RNA helicase (Ddx3x) in Rattus norvegicus

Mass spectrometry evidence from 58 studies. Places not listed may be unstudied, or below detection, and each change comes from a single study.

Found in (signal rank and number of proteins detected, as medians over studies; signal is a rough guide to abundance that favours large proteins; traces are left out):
  INS-1E cells  #330 of 6300 (2 studies, 130 to 530)
  cardiomyocyte-neuron co-culture  #230 of 2500 (1 study)
  R28 cells  #320 of 4200 (1 study)
  neurointermediate lobe of pituitary  #520 of 7000 (1 study)
  NR8383 cells  #560 of 6000 (1 study)
  bone marrow mesenchymal stromal cells  #630 of 7300 (1 study)
  biotube graft  #310 of 1600 (1 study)
  lung  #700 of 7600 (2 studies, 600 to 800)
  testis  #570 of 4400 (2 studies, 440 to 700)
  atrial cardiomyocytes  #580 of 4400 (1 study)
  cerebellum molecular layer  #640 of 5100 (1 study)
  PC12 cells  #600 of 3700 (2 studies, 530 to 670)
  visual cortex  #440 of 1900 (1 study)
  heart left ventricle  #600 of 3600 (2 studies, 400 to 810)
  cardiomyocytes  #750 of 5500 (1 study)
  hippocampus  #790 of 6000 (4 studies, 400 to 1300)
  skin  #290 of 780 (1 study)
  cerebellar white matter  #740 of 4900 (1 study)
  heart primordium  #930 of 7200 (1 study)
  submandibular gland  #750 of 4700 (1 study)
  colon  #470 of 1800 (1 study)
  heart  #760 of 4500 (6 studies, 380 to 1200)
  liver microtissues  #360 of 880 (1 study)
  kidney  #960 of 6200 (4 studies, 770 to 1400)
  skeletal muscle  #730 of 3400 (1 study)
  astrocytes  #350 of 780 (1 study)
  frontal cortex  #910 of 4800 (1 study)
  trigeminal ganglion  #930 of 4800 (1 study)
  primitive heart tube  #1200 of 7100 (1 study)
  liver  #840 of 3300 (5 studies, 490 to 2700)
  prostate  #1000 of 3900 (1 study)
  periodontal ligament  #400 of 600 (1 study)
  thymus  #1000 of 3800 (1 study)
  C6 cells  #470 of 770 (1 study)
  brain  #1100 of 3600 (4 studies, 490 to 1300)
  cochlea  #880 of 2000 (1 study)
  cerebral cortex  #1400 of 3900 (1 study)
  blood  #920 of 1400 (1 study)
  Sertoli cells  #2500 of 4400 (1 study)
  glomerulus  #3700 of 6200 (1 study)
  kidney tubules  #3600 of 5900 (1 study)
  right atrium  #3700 of 5700 (1 study)
  left ventricle  #3800 of 5400 (1 study)

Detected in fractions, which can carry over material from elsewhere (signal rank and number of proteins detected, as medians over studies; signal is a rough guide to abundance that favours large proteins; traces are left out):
  INS-1E cells, nucleus  #130 of 9300 (1 study)
  forebrain, nucleus  #100 of 850 (1 study)
  L6 myoblasts, membranes  #390 of 6200 (1 study)
  INS-1E cells, cytoplasm  #660 of 6800 (1 study)
  INS-1E cells, membranes  #870 of 9300 (1 study)
  right ventricle, mitochondria  #530 of 2500 (1 study)

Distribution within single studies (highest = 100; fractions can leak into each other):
  fractions of INS-1E cells: nucleus 100, cytoplasm 16, whole 14, membranes 8

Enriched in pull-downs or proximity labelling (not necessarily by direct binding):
  UV crosslinked vs non-crosslinked, phenylephrine-treated cells, in RNA-interactome-capture pull-downs from cultured neonatal rat cardiomyocytes: 2.1× (n=2)
  catalytically inactive Tent5a M1 pull-down vs uninduced control pull-down, in anti-HA pull-downs from rat INS-1E cells: 4.1× (n=4)

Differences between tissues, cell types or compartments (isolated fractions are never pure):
  membrane fraction vs total lysate, in Rattus norvegicus INS-1E cells: 2.1× lower (n=3)
  nucleus vs total lysate, in Rattus norvegicus INS-1E cells: 6.7× higher (n=3)

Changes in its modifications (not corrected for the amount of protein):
  S2 phosphorylation (A0A0G2K719): hyperosmotic stress vs untreated, in differentiated rat L6 myotubes: 3.7× higher (n=3)
  S594 phosphorylation (A0A0G2K719): aripiprazole vs untreated, in differentiated rat L6 myotubes: 2× higher (n=4)
  S606 phosphorylation (A0A0G2K719): DNP vs untreated, in differentiated rat L6 myotubes: 1.9× lower (n=4)
  S606 phosphorylation (A0A0G2K719): thapsigargin vs untreated, in differentiated rat L6 myotubes: 4.4× higher (n=4)
  S606 phosphorylation (A0A0G2K719): hyperosmotic stress vs untreated, in differentiated rat L6 myotubes: 2.1× higher (n=3)